# Saccharomyces cerevisiae RAD2 DNA repair protein RAD2 [P07276]

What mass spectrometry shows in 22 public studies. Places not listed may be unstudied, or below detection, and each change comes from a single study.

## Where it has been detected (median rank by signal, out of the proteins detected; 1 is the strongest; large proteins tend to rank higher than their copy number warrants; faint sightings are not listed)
- cultured cells: rank 1800 of 4100 (12 studies, middle half 440 to 2200)

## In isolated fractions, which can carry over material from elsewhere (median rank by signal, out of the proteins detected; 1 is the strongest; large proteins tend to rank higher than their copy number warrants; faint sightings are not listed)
- cultured cells, chromatin: rank 390 of 4300 (2 studies, 240 to 540)

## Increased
- wild-type Saccharomyces cerevisiae cells grown in SCD medium | tunicamycin (4 h) vs untreated, in rpn4 deletion cells | 1.6× (n=4)
- Saccharomyces cerevisiae BY4741 yeast cells | spe1 deletion vs wild type, both under 6 h nitrogen starvation | 2.7× (n=4)
- whole-cell homogenate of Saccharomyces cerevisiae (strain SSY122) cells grown in SCD medium | 8 mM DTT (2 h) vs untreated | quantified only in DTT (n=3)
- haploid Saccharomyces cerevisiae cells grown in SCD medium | prior heat shock vs no heat shock, 1 h glucose starvation | 1.8× (n=4)

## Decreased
- chromatin fraction of alpha-factor G1-arrested Saccharomyces cerevisiae cells | Zeocin vs untreated, in wild-type cells | 1.8× (n=3)
- clarified lysate of Saccharomyces cerevisiae BY4742 cells from log-phase culture | desiccated and rehydrated soluble fraction vs total lysate | 1.6× (n=3)

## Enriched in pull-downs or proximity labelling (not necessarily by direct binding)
- streptavidin pull-downs from Saccharomyces cerevisiae cells overexpressing Pex3 under the TEF1 promoter, grown in YPAD with biotin | Pex3-TurboID pull-down vs control without TurboID, both with 100 µM biotin for 3 h | quantified only in Pex3-TurboID (n=3)
- anti-FLAG pull-downs from lysed mitochondria of Saccharomyces cerevisiae | Phb2-FLAG pull-down vs untagged wild-type control, LDS elution | 2.7× (n=3)

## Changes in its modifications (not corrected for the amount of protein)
- S118 phosphorylation (P07276): Saccharomyces cerevisiae cells grown in SD medium | 8 days of starvation vs exponential growth, both untreated | quantified only in day 8 untreated (n=3)
- S118 phosphorylation (P07276): Saccharomyces cerevisiae BY4741 cells | starvation vs exponential growth | 6.5× higher (n=2)
- S360 phosphorylation (P07276): Saccharomyces cerevisiae BY4741 cells | starvation vs exponential growth | 3× lower (n=2)
- S367 phosphorylation (P07276): Saccharomyces cerevisiae BY4741 cells | starvation vs exponential growth | 2.1× lower (n=2)